## Proteome of human HEK293T cells treated with BI8626 versus DMSO vehicle

Human HEK293T cells were exposed to 15 µM BI8626 or to the DMSO vehicle for 24 hours, and whole-cell proteomes were compared by label-free mass spectrometry. BI8626 was first reported as an inhibitor of the HECT-type ubiquitin ligase HUWE1, but this study shows that HUWE1 instead attaches ubiquitin to the compound's primary amino group, so the compound behaves as a substrate that competes with protein substrates. In cells the compound's ubiquitination is not driven exclusively by HUWE1, and its effects on protein ubiquitination are broad rather than specific to HUWE1.

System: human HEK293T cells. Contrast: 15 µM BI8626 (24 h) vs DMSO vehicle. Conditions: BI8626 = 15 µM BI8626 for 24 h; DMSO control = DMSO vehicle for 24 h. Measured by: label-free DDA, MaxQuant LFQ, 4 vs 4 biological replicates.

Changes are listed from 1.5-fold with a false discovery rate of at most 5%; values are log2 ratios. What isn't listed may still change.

Of 3233 proteins compared, 42 were higher and 30 lower in “BI8626” than in “DMSO control”.

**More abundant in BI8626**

| symbol | name | log2 fold change | consistent replicates |
| --- | --- | --- | --- |
| CNN2 | Calponin-2 | +1.8 | 2/2 |
| TMSB10 | Thymosin beta-10 | +1.7 | 4/4 |
| VPS37B | Vacuolar protein sorting-associated protein 37B | +1.3 | 4/4 |
| H1-3 | Histone H1.3 | +1.2 | 4/4 |
| ENO2 | Gamma-enolase | +1.1 | 4/4 |
| SS18 | Protein SSXT | +1.0 | 3/3 |
| CTH | Cystathionine gamma-lyase | +1.0 | 4/4 |
| PYCR1 | Pyrroline-5-carboxylate reductase 1, mitochondrial | +1.0 | 4/4 |
| NDUFS8 | NADH dehydrogenase [ubiquinone] iron-sulfur protein 8, mitochondrial | +0.9 | 4/4 |
| ANXA1 | Annexin A1 | +0.9 | 4/4 |
| CELF1 | CUGBP Elav-like family member 1 | +0.9 | 4/4 |
| MAK16 | Protein MAK16 homolog | +0.9 | 3/3 |
| PTMA | Prothymosin alpha | +0.9 | 4/4 |
| TPM3 | Tropomyosin alpha-3 chain | +0.8 | 4/4 |
| CNN3 | Calponin-3 | +0.8 | 4/4 |
| MTPN | Myotrophin | +0.8 | 4/4 |
| AKAP8L | A-kinase anchor protein 8-like | +0.8 | 4/4 |
| GARS1 | Glycine--tRNA ligase | +0.7 | 4/4 |
| HINT1 | Adenosine 5'-monophosphoramidase HINT1 | +0.7 | 4/4 |
| SMS | Spermine synthase | +0.7 | 4/4 |
| PSAT1 | Phosphoserine aminotransferase | +0.7 | 4/4 |
| H1-0 | Histone H1.0 | +0.7 | 4/4 |
| HYPK | Huntingtin-interacting protein K | +0.7 | 4/4 |
| FKBP5 | Peptidyl-prolyl cis-trans isomerase FKBP5 | +0.7 | 4/4 |
| VASP | Vasodilator-stimulated phosphoprotein | +0.7 | 4/4 |
| RPL19 | Large ribosomal subunit protein eL19 | +0.7 | 4/4 |
| YARS1 | Tyrosine--tRNA ligase, cytoplasmic | +0.7 | 4/4 |
| OPA1 | Dynamin-like GTPase OPA1, mitochondrial | +0.7 | 4/4 |
| ISYNA1 | Inositol-3-phosphate synthase 1 | +0.7 | 4/4 |
| TAGLN2 | Transgelin-2 | +0.6 | 4/4 |
| PDAP1 | 28 kDa heat- and acid-stable phosphoprotein | +0.6 | 4/4 |
| ATP5PO | ATP synthase peripheral stalk subunit OSCP, mitochondrial | +0.6 | 4/4 |
| AK2 | Adenylate kinase 2, mitochondrial | +0.6 | 4/4 |
| OGDH | 2-oxoglutarate dehydrogenase complex component E1 | +0.6 | 4/4 |

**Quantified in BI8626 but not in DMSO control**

| gene | name | replicates detected |
| --- | --- | --- |
| STOM | Stomatin | 4/4 |
| POLR1D | DNA-directed RNA polymerases I and III subunit RPAC2 | 4/4 |
| VAC14 | Protein VAC14 homolog | 4/4 |
| SLAIN1 | SLAIN motif-containing protein 1 | 4/4 |
| OTUD4 | OTU domain-containing protein 4 | 4/4 |
| BCAT1 | Branched-chain-amino-acid aminotransferase, cytosolic | 4/4 |
| OSBPL6 | Oxysterol-binding protein-related protein 6 | 4/4 |
| GTPBP3 | 5-taurinomethyluridine-[tRNA] synthase subunit GTPB3, mitochondrial | 4/4 |

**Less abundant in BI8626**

| gene name | description | log2 fold change | consistent replicates |
| --- | --- | --- | --- |
| BZW1 | eIF5-mimic protein 2 | -2.4 | 4/4 |
| SERF2 | Small EDRK-rich factor 2 | -1.4 | 4/4 |
| ACTR1B | Beta-centractin | -1.4 | 3/3 |
| UROD | Uroporphyrinogen decarboxylase | -1.2 | 4/4 |
| CALM3/CALM2/CALM1 | Calmodulin-3 | -1.2 | 4/4 |
| EFHD2 | EF-hand domain-containing protein D2 | -1.0 | 4/4 |
| MAP2K7 | Dual specificity mitogen-activated protein kinase kinase 7 | -1.0 | 4/4 |
| FAM3C | Protein FAM3C | -1.0 | 2/2 |
| MRPL38 | Large ribosomal subunit protein mL38 | -0.9 | 4/4 |
| NME4 | Nucleoside diphosphate kinase, mitochondrial | -0.9 | 4/4 |
| DHCR7 | 7-dehydrocholesterol reductase | -0.9 | 4/4 |
| TMX2 | Thioredoxin-related transmembrane protein 2 | -0.9 | 4/4 |
| RRM2 | Ribonucleoside-diphosphate reductase subunit M2 | -0.8 | 4/4 |
| YWHAQ | 14-3-3 protein theta | -0.8 | 4/4 |
| PRDX6 | Peroxiredoxin-6 | -0.8 | 4/4 |
| ABCD3 | ATP-binding cassette sub-family D member 3 | -0.8 | 4/4 |
| HMGB3 | High mobility group protein B3 | -0.8 | 4/4 |
| PCLAF | PCNA-associated factor | -0.8 | 4/4 |
| MINPP1 | Multiple inositol polyphosphate phosphatase 1 | -0.7 | 4/4 |
| PSMB5 | Proteasome subunit beta type-5 | -0.7 | 4/4 |
| ACSL3 | Fatty acid CoA ligase Acsl3 | -0.7 | 4/4 |
| NRDC | Nardilysin | -0.7 | 4/4 |
| RPL30 | Large ribosomal subunit protein eL30 | -0.7 | 4/4 |
| UBE2N/UBE2NL | Ubiquitin-conjugating enzyme E2 N | -0.7 | 4/4 |
| OTUB1 | Ubiquitin thioesterase OTUB1 | -0.6 | 4/4 |
| SKP1 | S-phase kinase-associated protein 1 | -0.6 | 4/4 |

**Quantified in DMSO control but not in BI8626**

| gene name | description | replicates detected |
| --- | --- | --- |
| UBE2D3/UBE2D2 | Ubiquitin-conjugating enzyme E2 D3 | 4/4 |
| GFUS | GDP-L-fucose synthase | 4/4 |
| ARF6 | ADP-ribosylation factor 6 | 4/4 |
| CUTA | Protein CutA | 4/4 |

Several proteins that rise with treatment belong to amino-acid synthesis and tRNA charging (PSAT1, PYCR1, CTH, GARS1, YARS1), a pattern typical of an integrated stress response. Among the proteins that fall are components of the ubiquitin–proteasome system, including UBE2N, OTUB1, SKP1 and the proteasome subunit PSMB5, and UBE2D3 was not detected in treated cells. Because the compound is not specific for HUWE1 in cells, these changes cannot be attributed to loss of HUWE1 activity alone.